Probable pyruvate dehydrogenase E1 component subunit alpha, mitochondrial (pdha-1) in Caenorhabditis elegans

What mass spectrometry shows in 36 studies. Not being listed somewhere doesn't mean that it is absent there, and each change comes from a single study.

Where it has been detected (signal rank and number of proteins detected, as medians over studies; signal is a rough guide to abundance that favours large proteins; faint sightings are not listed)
* dauer larva [#65 of 3100 (1 study)]
* larva [#88 of 3300 (1 study)]
* whole animal [#320 of 4700 (4 studies, 160 to 370)]
* gravid adult [#280 of 3400 (1 study)]
* whole body [#350 of 4700 (11 studies, middle half 200 to 610)]
* whole organism [#330 of 4100 (6 studies, 150 to 790)]
* young adult [#290 of 3000 (4 studies, 140 to 400)]
* L4 larva [#340 of 3800 (2 studies, 300 to 380)]
* gonad [#320 of 2500 (1 study)]
* whole worm [#250 of 1400 (1 study)]
* intestine [#320 of 2100 (1 study)]
* germline [#230 of 720 (1 study)]
* adult worm [#470 of 2100 (1 study)]
* whole body (Caenorhabditis elegans with Salmonella enterica) [#210 of 320 (1 study)]
* embryo [#880 of 1900 (1 study)]

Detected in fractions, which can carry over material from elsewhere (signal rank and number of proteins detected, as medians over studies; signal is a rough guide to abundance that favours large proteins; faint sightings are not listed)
* whole-animal lysate, insoluble fraction [#97 of 2700 (1 study)]
* whole-animal lysate, soluble fraction [#240 of 4000 (1 study)]
* whole animal, insoluble fraction [#350 of 3900 (1 study)]
* L4 larva, mitochondria [#520 of 5900 (1 study)]
* whole animal, polysomes [#490 of 2900 (1 study)]

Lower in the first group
* day 6 vs day 0, wild type — insoluble protein aggregates from Caenorhabditis elegans — 2.2-fold (n=3)
* day 15 vs day 1 of adulthood, wild type — whole adult C. elegans worms — 1.9-fold (n=4)

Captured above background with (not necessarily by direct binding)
* TurboID::PRG-1 pull-down vs TurboID::PIE-1 3'UTR control — TurboID proximity-labelling pull-downs from adult Caenorhabditis elegans — 2.4-fold (n=3)
* TurboID::NPP-14 pull-down vs TurboID::PIE-1 3'UTR control — TurboID proximity-labelling pull-downs from adult Caenorhabditis elegans — 2.5-fold (n=3)

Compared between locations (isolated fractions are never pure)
* gonad vs intestine, tissue pooled from five worms — Caenorhabditis elegans — 2.1-fold lower (n=4)